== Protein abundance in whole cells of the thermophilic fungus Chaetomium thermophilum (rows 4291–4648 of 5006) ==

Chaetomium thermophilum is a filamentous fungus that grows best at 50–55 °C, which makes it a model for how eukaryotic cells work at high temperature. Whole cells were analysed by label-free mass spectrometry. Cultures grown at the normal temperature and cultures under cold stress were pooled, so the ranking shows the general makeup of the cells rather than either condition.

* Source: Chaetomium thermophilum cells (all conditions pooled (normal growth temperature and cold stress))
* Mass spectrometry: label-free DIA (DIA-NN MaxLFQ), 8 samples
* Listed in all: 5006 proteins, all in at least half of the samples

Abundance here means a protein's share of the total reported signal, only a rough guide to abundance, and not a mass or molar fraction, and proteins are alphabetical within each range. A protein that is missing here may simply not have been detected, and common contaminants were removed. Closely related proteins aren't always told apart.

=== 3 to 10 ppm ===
* CTHT_0001190, Putative pre-mRNA splicing protein
* CTHT_0001350, Zn(2)-C6 fungal-type domain-containing protein
* CTHT_0002600, Uncharacterized protein
* CTHT_0002920, DDHD domain-containing protein
* CTHT_0003120, Uncharacterized protein
* CTHT_0005110, Uncharacterized protein
* CTHT_0005550, Gem-associated protein 5 TPR domain-containing protein
* CTHT_0007330, Uncharacterized protein
* CTHT_0007470, Ribonuclease
* CTHT_0008610, Protein PNS1
* CTHT_0008920, Origin recognition complex subunit 1
* CTHT_0009230, DUF962 domain-containing protein
* CTHT_0009690, Protein phosphatase
* CTHT_0009780, Uncharacterized protein
* CTHT_0010200, ML-like domain-containing protein
* CTHT_0011640, GAT domain-containing protein
* CTHT_0011680, Histone-lysine N-methyltransferase-like protein
* CTHT_0012360, ferric-chelate reductase (NADPH)
* CTHT_0012420, Autophagy-related protein 29
* CTHT_0013280, RWD domain-containing protein
* CTHT_0013620, Putative amino acid transporter protein
* CTHT_0014170, Uncharacterized protein
* CTHT_0014850, Long-chain fatty-acid-CoA ligase-like protein
* CTHT_0015860, Uncharacterized protein
* CTHT_0015990, WLM domain-containing protein
* CTHT_0016210, Putative translation release factor
* CTHT_0016430, ATP synthase subunit 9, mitochondrial
* CTHT_0016800, Amine oxidase
* CTHT_0017330, LCCL domain-containing protein
* CTHT_0017480, Orc1-like AAA ATPase domain-containing protein
* CTHT_0018230, F-box domain-containing protein
* CTHT_0018410, Rhodopsin domain-containing protein
* CTHT_0019920, Uncharacterized protein
* CTHT_0019970, Alpha-amylase-like protein
* CTHT_0021510, Uncharacterized protein
* CTHT_0021950, Uncharacterized protein
* CTHT_0022710, Putative L-ascorbic acid binding protein
* CTHT_0022760, Rhodanese domain-containing protein
* CTHT_0023860, Putative transcription initiation factor
* CTHT_0025340, Steroid 5-alpha reductase C-terminal domain-containing protein
* CTHT_0025820, Uncharacterized protein
* CTHT_0026070, Cytochrome b561 domain-containing protein
* CTHT_0026310, PH domain-containing protein
* CTHT_0026790, YMC020W-like alpha/beta hydrolase domain-containing protein
* CTHT_0026860, Monooxygenase-like protein
* CTHT_0027070, MOZ protein represents a chromatin-associated acetyltransferase
* CTHT_0027210, General alpha-glucoside permease
* CTHT_0028700, non-specific serine/threonine protein kinase
* CTHT_0029720, Spindle pole body component
* CTHT_0030220, Transglutaminase-like domain-containing protein
* CTHT_0032270, Uncharacterized protein
* CTHT_0033120, Small conjugating protein ligase-like protein
* CTHT_0033210, Origin recognition complex subunit 4
* CTHT_0034080, Fumarylacetoacetase-like C-terminal domain-containing protein
* CTHT_0034570, Ribonuclease P/MRP protein subunit POP5
* CTHT_0035980, Uncharacterized protein
* CTHT_0037700, Putative chromosome transmission fidelity protein
* CTHT_0037860, Kelch repeat-containing protein
* CTHT_0037880, Metallo-beta-lactamase domain-containing protein
* CTHT_0038500, 3-phytase
* CTHT_0038590, Rab-GAP TBC domain-containing protein
* CTHT_0039460, chitin synthase
* CTHT_0040350, Transcription factor TFIIIC triple barrel domain-containing protein
* CTHT_0041230, Neutral ceramidase
* CTHT_0041750, non-specific serine/threonine protein kinase
* CTHT_0042180, Deaminase-like protein
* CTHT_0043100, Phytanoyl-CoA dioxygenase family protein
* CTHT_0043430, Carboxy-cis,cis-muconate cyclase-like protein
* CTHT_0044360, Chromo domain-containing protein
* CTHT_0044920, Uncharacterized protein
* CTHT_0045600, Uncharacterized protein
* CTHT_0046750, Triacylglycerol lipase-like protein
* CTHT_0047800, GPI mannosyltransferase 1
* CTHT_0048060, Uncharacterized protein
* CTHT_0049130, Mitochondrial carrier protein
* CTHT_0050540, Inositol oxygenase
* CTHT_0051250, NmrA-like domain-containing protein
* CTHT_0052230, Kinetochore protein
* CTHT_0054590, Putative retrograde regulation protein
* CTHT_0054860, Putative meiosis protein
* CTHT_0055190, Putative cytoplasm protein
* CTHT_0055730, Uncharacterized protein
* CTHT_0056490, IQ calmodulin-binding motif protein
* CTHT_0057000, Zn(2)-C6 fungal-type domain-containing protein
* CTHT_0057030, PinX1-related protein 1
* CTHT_0058260, S-adenosylmethionine-dependent methyltransferase-like protein
* CTHT_0058860, Telomere length regulator protein rif1-like protein
* CTHT_0059030, DUF726-domain-containing protein
* CTHT_0059050, Uncharacterized protein
* CTHT_0059110, P-type Cu(+) transporter
* CTHT_0059690, General alpha-glucoside permease
* CTHT_0059810, Alpha-1,6-mannosyltransferase-like protein
* CTHT_0060670, Uncharacterized protein
* CTHT_0061420, Uncharacterized protein
* CTHT_0062740, Forkhead associated domain-containing protein
* CTHT_0063650, Uncharacterized protein
* CTHT_0063960, GTPase-like protein
* CTHT_0064440, Uncharacterized protein
* CTHT_0064680, Glucose-methanol-choline oxidoreductase N-terminal domain-containing protein
* CTHT_0065290, Putative phospholipase
* CTHT_0065410, Putative transcription factor
* CTHT_0065610, Uncharacterized protein
* CTHT_0066910, Uncharacterized protein
* CTHT_0068480, Putative maltose fermentation regulatory protein
* CTHT_0068570, Uncharacterized protein
* CTHT_0068620, Uncharacterized protein
* CTHT_0068760, Uncharacterized protein
* CTHT_0069050, D-isomer specific 2-hydroxyacid dehydrogenase NAD-binding domain-containing protein
* CTHT_0069150, GTP-binding protein
* CTHT_0069370, Guanine nucleotide-binding protein subunit gamma
* CTHT_0069430, Peroxisomal membrane protein pex17-like protein
* CTHT_0069450, O-acyltransferase
* CTHT_0070520, Putative NAD binding protein
* CTHT_0070590, Putative transcriptional regulatory protein
* CTHT_0071500, Uncharacterized protein
* CTHT_0072940, DUF1640 domain-containing protein
* CTHT_0073040, Uncharacterized protein
* CTHT_0073350, GPI-anchored wall transfer protein

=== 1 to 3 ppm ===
* AIM11, Altered inheritance of mitochondria protein 11
* CTHT_0000610, Uncharacterized protein
* CTHT_0000820, Major facilitator superfamily (MFS) profile domain-containing protein
* CTHT_0001390, Ima1 N-terminal domain-containing protein
* CTHT_0001760, 3-oxoacyl-acyl carrier protein reductase-like protein
* CTHT_0001770, Dihydrosphingosine 1-phosphate phosphatase-like protein
* CTHT_0001960, tRNA wybutosine-synthesizing protein 2
* CTHT_0001980, Zn(2)-C6 fungal-type domain-containing protein
* CTHT_0002180, Putative thij/pfpi family protein
* CTHT_0002480, Uncharacterized protein
* CTHT_0003310, F-box domain-containing protein
* CTHT_0003390, BZIP domain-containing protein
* CTHT_0003570, LSM complex subunit LSm2
* CTHT_0004020, Helicase-like protein
* CTHT_0004240, Nudix hydrolase domain-containing protein
* CTHT_0004350, Uncharacterized protein
* CTHT_0004360, Putative G protein
* CTHT_0004370, Specific protease-like protein
* CTHT_0004540, Putative transporter protein
* CTHT_0004630, Gamma-glutamyltranspeptidase-like protein
* CTHT_0004710, Box C/D snoRNA protein 1
* CTHT_0005060, Uncharacterized protein
* CTHT_0005200, Pentatricopeptide repeat domain-containing protein
* CTHT_0005320, Chromosome transmission fidelity protein 8
* CTHT_0005510, DNA repair protein (Rad57)-like protein
* CTHT_0006260, Uncharacterized protein
* CTHT_0006510, Ubiquitin-like modifier HUB1
* CTHT_0006920, Uncharacterized protein
* CTHT_0007000, von willebrand factor (VWF) type A domain-containing protein
* CTHT_0007050, Uncharacterized protein
* CTHT_0007590, Anaphase promoting complex subunit 10-like protein
* CTHT_0007920, cAMP-dependent protein kinase
* CTHT_0008930, DUF7905 domain-containing protein
* CTHT_0009090, Putative peroxisomal membrane protein
* CTHT_0009130, SET domain-containing protein
* CTHT_0009700, U three protein 23
* CTHT_0009950, BHLH domain-containing protein
* CTHT_0010560, Putative transporter protein
* CTHT_0010720, Uncharacterized protein
* CTHT_0011090, Chromosome segregation in meiosis protein
* CTHT_0011420, DUF6590 domain-containing protein
* CTHT_0011610, Zn(2)-C6 fungal-type domain-containing protein
* CTHT_0012140, PH-response regulator protein palI/RIM9
* CTHT_0012570, Uncharacterized protein
* CTHT_0013340, Nitrogen regulatory protein areA GATA-like domain-containing protein
* CTHT_0013360, Uncharacterized protein
* CTHT_0013410, Phosphatase-like protein
* CTHT_0013530, Cyclin-like protein
* CTHT_0013870, Dicer-like protein 2
* CTHT_0014650, Uncharacterized protein
* CTHT_0015070, Aspartic-type endopeptidase-like protein
* CTHT_0015090, Putative endoplasmic reticulum protein
* CTHT_0015360, Glucosamine 6-phosphate N-acetyltransferase
* CTHT_0015440, Uncharacterized protein
* CTHT_0015540, Uncharacterized protein
* CTHT_0015600, BZIP domain-containing protein
* CTHT_0016000, WD40 repeat-containing protein
* CTHT_0016140, Putative aureobasidin A resistance protein
* CTHT_0016440, histone acetyltransferase
* CTHT_0016550, alpha-1,2-Mannosidase
* CTHT_0016740, Endoplasmic reticulum-based factor for assembly of V-ATPase-domain-containing protein
* CTHT_0016770, Uncharacterized protein
* CTHT_0016860, Putative eukaryotic translation initiation factor
* CTHT_0016920, RecQ-mediated genome instability protein 1
* CTHT_0017950, non-specific serine/threonine protein kinase
* CTHT_0018050, AB hydrolase-1 domain-containing protein
* CTHT_0018290, Methyltransferase-like protein
* CTHT_0018630, Uncharacterized protein
* CTHT_0019290, Uncharacterized protein
* CTHT_0019390, T6SS Phospholipase effector Tle1-like catalytic domain-containing protein
* CTHT_0021150, Modin
* CTHT_0021380, Uncharacterized protein
* CTHT_0021460, Uncharacterized protein
* CTHT_0022080, Beta-glucosidase cel3A
* CTHT_0022250, Uncharacterized protein
* CTHT_0022660, Anaphase-promoting complex subunit-like protein
* CTHT_0022890, Uncharacterized protein
* CTHT_0023120, C2H2-type domain-containing protein
* CTHT_0023550, Gal4-like Zn(II)2Cys6 binuclear cluster DNA-binding domain-containing protein
* CTHT_0023660, 25S rRNA adenine-N(1) methyltransferase
* CTHT_0024390, Putative transcriptional regulatory protein
* CTHT_0024460, Uncharacterized protein
* CTHT_0025240, Inhibitor of growth protein N-terminal histone-binding domain-containing protein
* CTHT_0025720, Transcription factor TFIIIB component-like protein
* CTHT_0026250, Putative molybdenum cofactor biosynthesis protein
* CTHT_0026900, Uncharacterized protein
* CTHT_0027040, RCC1-like domain-containing protein
* CTHT_0027350, Putative carbohydrate transmembrane transporter protein
* CTHT_0027990, Transcription elongation factor 1 homolog
* CTHT_0028170, Ribonucleases P/MRP subunit Pop8-like domain-containing protein
* CTHT_0028460, Uncharacterized protein
* CTHT_0028570, Cdc23 domain-containing protein
* CTHT_0029270, RWD domain-containing protein
* CTHT_0029360, Uncharacterized protein
* CTHT_0029870, chitin synthase
* CTHT_0030490, CSN8/PSMD8/EIF3K domain-containing protein
* CTHT_0030530, Rad60/SUMO-like domain-containing protein
* CTHT_0030740, DUF221 domain-containing protein
* CTHT_0030800, Uncharacterized protein
* CTHT_0030950, Uncharacterized protein
* CTHT_0031150, Acyltransferase-like protein
* CTHT_0031310, RING-type domain-containing protein
* CTHT_0031460, Uncharacterized protein
* CTHT_0031960, Uncharacterized protein
* CTHT_0032060, SET domain-containing protein
* CTHT_0032450, Uncharacterized protein
* CTHT_0032470, Lysophospholipase
* CTHT_0032990, Protein ARV
* CTHT_0033060, Coupling of ubiquitin conjugation to ER degradation protein 1
* CTHT_0033220, Mitochondrial thiamine pyrophosphate carrier 1
* CTHT_0033840, Zn(2)-C6 fungal-type domain-containing protein
* CTHT_0033920, tRNA-splicing endonuclease subunit Sen34
* CTHT_0034250, Membrane protein TMS1
* CTHT_0034660, SH3 domain-containing protein
* CTHT_0036150, Exonuclease V-like protein
* CTHT_0036720, C2H2-type domain-containing protein
* CTHT_0037200, FAR1 domain-containing protein
* CTHT_0037400, AB hydrolase-1 domain-containing protein
* CTHT_0038160, Ring-like domain-containing protein
* CTHT_0038250, 5-formyltetrahydrofolate cyclo-ligase
* CTHT_0038570, Carbohydrate esterase family 16 protein
* CTHT_0038990, F-box domain-containing protein
* CTHT_0039140, Guanine nucleotide-binding protein alpha-3 subunit
* CTHT_0039260, Inner centromere protein ARK-binding domain-containing protein
* CTHT_0039300, Uncharacterized protein
* CTHT_0039670, Calcium channel-like protein
* CTHT_0040060, Protein kinase domain-containing protein
* CTHT_0040530, Uncharacterized protein
* CTHT_0040750, Formin GTPase-binding domain-containing protein
* CTHT_0042220, glucan endo-1,3-beta-D-glucosidase
* CTHT_0042570, Histone acetyltransferase
* CTHT_0042830, Impact N-terminal domain-containing protein
* CTHT_0042950, Uncharacterized protein
* CTHT_0043000, SET domain-containing protein
* CTHT_0043190, Uncharacterized protein
* CTHT_0043230, Bud22 domain-containing protein
* CTHT_0043250, Methyltransferase domain-containing protein
* CTHT_0043710, ESCRT-II complex subunit VPS25
* CTHT_0044430, ABC transporter domain-containing protein
* CTHT_0044540, FAD dependent oxidoreductase domain-containing protein
* CTHT_0045190, Distal membrane-arm assembly complex protein 1-like domain-containing protein
* CTHT_0046460, Glycoside hydrolase family 71 protein
* CTHT_0047350, Man(5)GlcNAc(2)-PP-dolichol translocation protein RFT1
* CTHT_0047450, GPI inositol-deacylase
* CTHT_0047890, AB hydrolase-1 domain-containing protein
* CTHT_0048430, Zn(2)-C6 fungal-type domain-containing protein
* CTHT_0048580, Delta 8-(E)-sphingolipid desaturase
* CTHT_0048630, Uncharacterized protein
* CTHT_0048870, Ribosome assembly protein 3
* CTHT_0048900, Inheritance of peroxisomes protein 1
* CTHT_0049610, Rieske domain-containing protein
* CTHT_0049640, Uncharacterized protein
* CTHT_0049750, endo-1,4-beta-xylanase
* CTHT_0050190, MHYT domain-containing protein
* CTHT_0050820, Uncharacterized protein
* CTHT_0051610, Hydrolase-like protein
* CTHT_0052260, Uncharacterized protein
* CTHT_0052480, LIM zinc-binding domain-containing protein
* CTHT_0053170, Cytoskeleton-associated protein
* CTHT_0053950, RNA polymerase I-like protein
* CTHT_0054030, Serine/threonine protein kinase-like protein
* CTHT_0054480, Uncharacterized protein
* CTHT_0054680, Autophagy-related protein 6
* CTHT_0054740, Uncharacterized protein
* CTHT_0054810, tRNA-dihydrouridine synthase
* CTHT_0055050, RING-type domain-containing protein
* CTHT_0055210, Uncharacterized protein
* CTHT_0055220, Uncharacterized protein
* CTHT_0056080, Uncharacterized protein
* CTHT_0056170, Ammonium transporter
* CTHT_0056200, Uncharacterized protein
* CTHT_0056670, Uncharacterized protein
* CTHT_0056930, Serine aminopeptidase S33 domain-containing protein
* CTHT_0056960, DUF7514 domain-containing protein
* CTHT_0057430, Calcineurin-like phosphoesterase domain-containing protein
* CTHT_0057690, Beta-hexosaminidase
* CTHT_0057870, Uncharacterized protein
* CTHT_0057920, Putative ubiquitin protein
* CTHT_0058420, Uncharacterized protein
* CTHT_0058690, Putative peroxisome assembly protein
* CTHT_0058730, alpha-1,2-Mannosidase
* CTHT_0058990, BRCT domain-containing protein
* CTHT_0059100, Nitrogen permease regulator-like protein
* CTHT_0059940, Putative homeobox protein
* CTHT_0060220, Transcription initiation factor TFIID subunit 7-like protein
* CTHT_0060340, Uncharacterized protein
* CTHT_0060710, LNS2/PITP domain-containing protein
* CTHT_0061440, DNA-directed RNA polymerase RBP11-like dimerisation domain-containing protein
* CTHT_0062210, CSI2 protein
* CTHT_0062260, Putative exosome 3'->5 protein
* CTHT_0062280, Uncharacterized protein
* CTHT_0062400, Peptide transporter-like protein
* CTHT_0062580, Guanine nucleotide-binding protein alpha-like protein
* CTHT_0062920, Uncharacterized protein
* CTHT_0063060, Uncharacterized protein
* CTHT_0063240, Dihydroorotate dehydrogenase (fumarate)
* CTHT_0063410, Exonuclease domain-containing protein
* CTHT_0063560, HhH-GPD domain-containing protein
* CTHT_0063720, DUF3824 domain-containing protein
* CTHT_0063800, Phospholipid metabolism enzyme regulator
* CTHT_0065310, Uncharacterized protein
* CTHT_0065400, GAR domain-containing protein
* CTHT_0065810, MYND-type zinc finger protein samB
* CTHT_0065930, 14-3-3 domain-containing protein
* CTHT_0066140, Uncharacterized protein
* CTHT_0066290, Ornithine decarboxylase
* CTHT_0066450, Rhomboid-type serine protease
* CTHT_0066660, LCCL domain-containing protein
* CTHT_0066790, 25S rRNA (Uridine(2843)-N(3))-methyltransferase
* CTHT_0067240, Golgi apparatus membrane protein tvp38
* CTHT_0067400, superoxide dismutase
* CTHT_0067670, Checkpoint protein
* CTHT_0067710, rRNA biogenesis protein RRP36
* CTHT_0067990, C2H2-type domain-containing protein
* CTHT_0068010, Carboxymuconolactone decarboxylase-like domain-containing protein
* CTHT_0068370, TeaA receptor TeaR
* CTHT_0068530, Ubiquitination network signaling protein
* CTHT_0068930, Phosphatase-like protein
* CTHT_0069090, Uncharacterized protein
* CTHT_0069280, Ceramide glucosyltransferase
* CTHT_0069630, P-type phospholipid transporter
* CTHT_0071020, RRM domain-containing protein
* CTHT_0071720, Pentatricopeptide repeat domain-containing protein
* CTHT_0072320, Methyltransferase-like protein
* CTHT_0072420, Uncharacterized protein
* CTHT_0072560, Peptidase C14 caspase domain-containing protein
* CTHT_0072620, Indoleamine 2,3-dioxygenase-like protein
* CTHT_0072710, Alternative oxidase
* CTHT_0073380, Uncharacterized protein
* CTHT_0073710, Uncharacterized protein
* CTHT_0073730, GPI transamidase component-like protein
* CTHT_0073830, tetrahydrofolate synthase
* CTHT_0073880, GTP-binding protein
* CTHT_0074000, Protein kinase domain-containing protein
* CTHT_0074310, Autophagy-related protein 14
* CTHT_0074560, Vacuolar sorting protein Vps3844 C-terminal domain-containing protein
* MDM10, Mitochondrial distribution and morphology protein 10
* NBS1, DNA repair and telomere maintenance protein NBS1
* PFA4, Palmitoyltransferase PFA4
* USB1, U6 snRNA phosphodiesterase